Pseudomonas aeruginosa Toluene tolerance protein (PA4998)

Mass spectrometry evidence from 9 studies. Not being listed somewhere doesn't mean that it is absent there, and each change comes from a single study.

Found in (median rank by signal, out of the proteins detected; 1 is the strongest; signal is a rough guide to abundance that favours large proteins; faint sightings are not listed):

  cultured cells (Pseudomonas aeruginosa with Pseudomonas phage phiKZ)	rank 910 of 3000 (2 studies, 820 to 1000)
  cultured cells (Pseudomonas aeruginosa with Pseudomonas phage WCHPA-P1)	rank 1100 of 3400 (1 study)
  cultured cells	rank 1300 of 3300 (7 studies, 520 to 2100)
  intracellular in epithelial cells (Pseudomonas aeruginosa with Homo sapiens)	rank 2700 of 4200 (1 study)